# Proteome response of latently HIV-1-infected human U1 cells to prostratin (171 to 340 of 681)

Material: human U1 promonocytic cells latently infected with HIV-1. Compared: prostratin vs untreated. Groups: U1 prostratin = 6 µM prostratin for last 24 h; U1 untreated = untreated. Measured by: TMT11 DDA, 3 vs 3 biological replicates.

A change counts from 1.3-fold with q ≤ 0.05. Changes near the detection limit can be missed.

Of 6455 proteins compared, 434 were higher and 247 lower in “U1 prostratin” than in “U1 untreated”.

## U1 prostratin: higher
ZFAND5: 1.9-fold, q=0.0007; CDKN2B: 1.9-fold, q=0.008; AHNAK: 1.9-fold, q=3e-05; ITGAM: 1.9-fold, q=4e-05; IFI16: 1.9-fold, q=0.0007; RASA1: 1.9-fold, q=0.0002; LPXN: 1.9-fold, q=3e-05; NUCB1: 1.9-fold, q=0.0002; TIMP1: 1.9-fold, q=0.0003.
SH3GLB1: 1.9-fold, q=4e-05; RAB7B: 1.9-fold, q=0.004; IRGQ: 1.9-fold, q=3e-05; OPTN: 1.9-fold, q=0.0009; FDX1: 1.9-fold, q=4e-05; FERMT3: 1.9-fold, q=4e-05; EHD2: 1.9-fold, q=0.002; PKLR: 1.9-fold, q=0.002; SH3BGRL3: 1.9-fold, q=3e-05.
S100A10: 1.9-fold, q=5e-05; FERRY3: 1.8-fold, q=0.02; CPNE2: 1.8-fold, q=0.0005; RHOC: 1.8-fold, q=0.003; VSIR: 1.8-fold, q=0.001; RPS28: 1.8-fold, q=4e-05; CLEC5A: 1.8-fold, q=0.002; PLEC: 1.8-fold, q=3e-05; TRPV2: 1.8-fold, q=0.003.
PLEKHO2: 1.8-fold, q=5e-05; EPHX1: 1.8-fold, q=0.03; NIBAN2: 1.8-fold, q=4e-05; ADGRE2: 1.8-fold, q=0.02; TGFB1I1: 1.8-fold, q=0.003; POLR3GL: 1.8-fold, q=0.02; NDRG1: 1.8-fold, q=0.0001; PARP4: 1.8-fold, q=0.003; SERPINB6: 1.8-fold, q=0.0005.
ENG: 1.8-fold, q=0.0004; LGALS3: 1.8-fold, q=0.0004; COPRS: 1.8-fold, q=0.005; RDH10: 1.8-fold, q=0.001; PXN: 1.8-fold, q=0.0001; MALT1: 1.8-fold, q=0.0009; ARHGAP25: 1.8-fold, q=0.0001; CALCOCO1: 1.7-fold, q=0.0007; PTTG1IP: 1.7-fold, q=0.0002.
IL2RG: 1.7-fold, q=0.0004; UBE2J1: 1.7-fold, q=0.0002; RBM47: 1.7-fold, q=0.001; DNMT3A: 1.7-fold, q=0.0002; ITGAL: 1.7-fold, q=4e-05; SAMD9: 1.7-fold, q=0.0002; LSP1: 1.7-fold, q=0.0005; MOB3A: 1.7-fold, q=0.0002; RIGI: 1.7-fold, q=0.006.
MINDY1: 1.7-fold, q=0.04; ZYX: 1.7-fold, q=5e-05; WWC3: 1.7-fold, q=0.009; ANXA5: 1.7-fold, q=0.0001; DGKD: 1.7-fold, q=0.002; TLR2: 1.7-fold, q=0.003; ECM1: 1.7-fold, q=0.002; KBTBD8: 1.7-fold, q=0.005; DOCK9: 1.7-fold, q=0.03.
NCF4: 1.7-fold, q=0.0003; BIN2: 1.7-fold, q=5e-05; STK10: 1.7-fold, q=0.0001; APBB1IP: 1.6-fold, q=5e-05; BTN2A1: 1.6-fold, q=0.003; LASP1: 1.6-fold, q=5e-05; GPNMB: 1.6-fold, q=0.0004; FGD4: 1.6-fold, q=0.0004; LIMS1: 1.6-fold, q=0.0002.
OSBPL11: 1.6-fold, q=0.001; DEGS1: 1.6-fold, q=0.03; IL17RA: 1.6-fold, q=0.002; KIFBP: 1.6-fold, q=0.0003; KCTD9: 1.6-fold, q=0.009; EMP3: 1.6-fold, q=0.01; B3GLCT: 1.6-fold, q=0.04; EPPK1: 1.6-fold, q=0.008; PTPRC: 1.6-fold, q=0.0001.
PLA2G15: 1.6-fold, q=0.0009; SAMD4B: 1.6-fold, q=0.02; GOSR2: 1.6-fold, q=0.01; TBXAS1: 1.6-fold, q=0.0001.

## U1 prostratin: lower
PSAT1: 1.5-fold, q=0.0004; RIDA: 1.5-fold, q=0.0006; RRM1: 1.5-fold, q=0.0002; NUDT4: 1.5-fold, q=0.0004; TIMM8B: 1.5-fold, q=0.0002; STEAP3: 1.5-fold, q=0.002; MIF: 1.5-fold, q=0.002; BASP1: 1.5-fold, q=0.0002; NUDT16: 1.5-fold, q=0.003; ALDH1B1: 1.5-fold, q=0.0006; CEP192: 1.5-fold, q=0.01; GOLGA8M: 1.5-fold, q=0.01; PALM2AKAP2: 1.5-fold, q=0.0003; ASS1: 1.5-fold, q=0.0005; RPP25L: 1.5-fold, q=0.01; PPT1: 1.5-fold, q=0.0002; IRF2BP1: 1.5-fold, q=0.0002; GRB10: 1.5-fold, q=0.002; GUSB: 1.4-fold, q=0.0005; NOP16: 1.4-fold, q=0.0002; ALDH1A2: 1.4-fold, q=0.03; CCNA2: 1.4-fold, q=0.0007; TCF12: 1.4-fold, q=0.03; CAMK2A: 1.4-fold, q=0.009; WWP1: 1.4-fold, q=0.04; UXT: 1.4-fold, q=0.001; ITGA4: 1.4-fold, q=0.0002.
CD46: 1.4-fold, q=0.003; QSOX1: 1.4-fold, q=0.04; TK1: 1.4-fold, q=0.0005; PIP5K1C: 1.4-fold, q=0.01; RIOX2: 1.4-fold, q=0.001; PODXL: 1.4-fold, q=0.001; RNASE3: 1.4-fold, q=0.006; POLRMT: 1.4-fold, q=0.002; FAM32A: 1.4-fold, q=0.01; NDUFA8: 1.4-fold, q=0.007; FADS2: 1.4-fold, q=0.004; MTERF3: 1.4-fold, q=0.004; SCARB1: 1.4-fold, q=0.004; ADISSP: 1.4-fold, q=0.0009; RAB33A: 1.4-fold, q=0.002; TSEN54: 1.4-fold, q=0.002; CAMKK2: 1.4-fold, q=0.03; CDK6: 1.4-fold, q=0.0003; SLBP: 1.4-fold, q=0.002; MARCKS: 1.4-fold, q=0.0009; TIMM13: 1.4-fold, q=0.001; ABRAXAS1: 1.4-fold, q=0.009; NOPCHAP1: 1.4-fold, q=0.008; CLUH: 1.4-fold, q=0.0003; C19orf53: 1.4-fold, q=0.002; BBX: 1.4-fold, q=0.006; CTSC: 1.4-fold, q=0.002.
NHERF1: 1.4-fold, q=0.0004; TSPAN14: 1.4-fold, q=0.006; MSRB3: 1.4-fold, q=0.03; TRIM65: 1.4-fold, q=0.006; PPA1: 1.4-fold, q=0.0006; PALS2: 1.4-fold, q=0.002; MRPL12: 1.4-fold, q=0.001; RFLNB: 1.4-fold, q=0.008; NKX1-1: 1.4-fold, q=0.03; DCTPP1: 1.4-fold, q=0.001; RAB32: 1.4-fold, q=0.002; ATP23: 1.4-fold, q=0.01; MYH7: 1.4-fold, q=0.003; LIX1L: 1.4-fold, q=0.03; SERGEF: 1.4-fold, q=0.01; MIS18BP1: 1.4-fold, q=0.04; CD151: 1.4-fold, q=0.005; VLDLR: 1.4-fold, q=0.008; CFAP298: 1.4-fold, q=0.001; PROCR: 1.4-fold, q=0.007; PDK1: 1.4-fold, q=0.0004; STRBP: 1.4-fold, q=0.002; DDT: 1.4-fold, q=0.004; SPN: 1.4-fold, q=0.001; CDCA5: 1.4-fold, q=0.005; CCDC174: 1.4-fold, q=0.006; GSDMD: 1.4-fold, q=0.003.
AASDHPPT: 1.4-fold, q=0.0006; RAB44: 1.4-fold, q=0.004; WDR24: 1.4-fold, q=0.05; RABEPK: 1.4-fold, q=0.002.